## Homo sapiens ZNF627 (Zinc finger protein 627)

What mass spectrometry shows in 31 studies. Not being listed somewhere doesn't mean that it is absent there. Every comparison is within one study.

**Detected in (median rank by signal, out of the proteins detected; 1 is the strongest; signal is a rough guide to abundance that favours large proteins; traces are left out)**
  iPSC-derived midbrain progenitor cells [rank 3200 of 6700 (1 study)]
  SH-SY5Y cells [rank 4500 of 8500 (2 studies, 3500 to 5500)]
  Ishikawa cells [rank 4100 of 6800 (1 study)]
  MOLT-4 cells [rank 3500 of 5000 (1 study)]
  iPSC-derived dopaminergic neurons [rank 4800 of 8800 (1 study)]
  medulloblastoma [rank 5000 of 8200 (1 study)]
  medulloblastoma tumor [rank 5100 of 8300 (1 study)]
  induced pluripotent stem cells [rank 5000 of 7700 (1 study)]
  NALM-6 cells [rank 5200 of 8100 (1 study)]
  SEM cells [rank 5300 of 8100 (1 study)]
  K562 cells [rank 5400 of 8100 (1 study)]
  MCF-7 cells [rank 5400 of 7800 (1 study)]
  iPSC-derived neural cells [rank 5700 of 8300 (1 study)]
  NCI-H660 cells [rank 6100 of 9500 (1 study)]
  prostate cancer cells [rank 6200 of 9600 (1 study)]
  PC-3 cells [rank 6100 of 9000 (1 study)]
  LNCaP cells [rank 6200 of 8800 (1 study)]
  iPSC-derived cardiomyocytes [rank 7500 of 11000 (1 study)]
  HCT116 cells [rank 7500 of 11000 (1 study)]

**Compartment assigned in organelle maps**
  nucleus [NCI-H1975 cells, NCI-H2009 cells, iNeurons]

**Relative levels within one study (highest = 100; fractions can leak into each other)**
  MCF7 cells 100, HCC1187 cells 75, HCC70 cells 75, HCC1569 cells 61, down to HCC1954 cells 48
  MCF7 cells 100, CAL-51 cells 61, HCC1419 cells 56, HCC1143 cells 55, down to MDA-MB-157 cells 38
  RPMI-8402 cells 100, COG-LL-402h cells 80, ALL-SIL cells 75, RCH-ACV cells 74, down to CCRF-SB cells 35

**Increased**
  covalent PIN1 inhibitor CL41 vs DMSO [cultured human cells]: 1.3-fold (n=2)
  day 4 vs day 0 of neuronal differentiation [H9 human embryonic stem cells differentiating into induced neurons by NGN2 induction]: 1.8-fold (n=2)
  day 6 vs day 0 of neuronal differentiation [H9 human embryonic stem cells differentiating into induced neurons by NGN2 induction]: 2-fold (n=2)
  day 8 vs day 0 of neuronal differentiation [H9 human embryonic stem cells differentiating into induced neurons by NGN2 induction]: 1.7-fold (n=2)
  day 10 vs day 0 of neuronal differentiation [H9 human embryonic stem cells differentiating into induced neurons by NGN2 induction]: 1.5-fold (n=2)
  day 12 vs day 0 of neuronal differentiation [H9 human embryonic stem cells differentiating into induced neurons by NGN2 induction]: 1.7-fold (n=2)
  day 7 of neuronal induction vs undifferentiated iPSCs [human iPSC-derived cells carrying doxycycline-inducible NGN2, cultured feeder-free]: 2-fold (n=3)
  day 14 of neuronal induction vs undifferentiated iPSCs [human iPSC-derived cells carrying doxycycline-inducible NGN2, cultured feeder-free]: 1.7-fold (n=3)
  day 7 of differentiation vs day 0 iPSCs [human Ff-I01 iPSCs differentiated into hepatocyte-like cells in 2D culture]: 2.1-fold (n=3)
  day 9 of differentiation vs day 0 iPSCs [human Ff-I01 iPSCs differentiated into hepatocyte-like cells in 2D culture]: 1.9-fold (n=3)
  day 11 of differentiation vs day 0 iPSCs [human Ff-I01 iPSCs differentiated into hepatocyte-like cells in 2D culture]: 2.1-fold (n=3)
  day 8 vs day 0 of neuronal induction, 3D culture [human ReNcell neural stem cells differentiated into neurons]: 1.5-fold (n=2)
  day 18 vs day 0 of neuronal induction, 3D culture [human ReNcell neural stem cells differentiated into neurons]: 1.5-fold (n=2)

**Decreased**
  BRG1 knockout after 8 months vs early time point [human HCT116 colorectal cancer cells]: 1.7-fold (n=2)
  PHD2 and GSTP1 double knockout vs control [human HT29 colorectal cancer cells]: 1.5-fold (n=3)
  differentiation for 10 days vs undifferentiated, wild type [human SH-SY5Y neuroblastoma cells]: 1.6-fold (n=3)
  40 nM bis-HTE-dd-cGAMP for 18 h vs untreated [human THP-1 monocytic cells]: 1.6-fold (n=4)

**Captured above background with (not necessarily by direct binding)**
  FLAG-SCRIB pull-down vs control pull-down [anti-FLAG pull-downs from human HEK293T cells]: quantified only in SCRIB bait (n=9)
  His6-Max pull-down vs His6-GFP control pull-down [His6-tagged bait pull-downs on m-IMAC columns from human MCF-7 cell lysate]: 3.5-fold (n=3, technical repeats)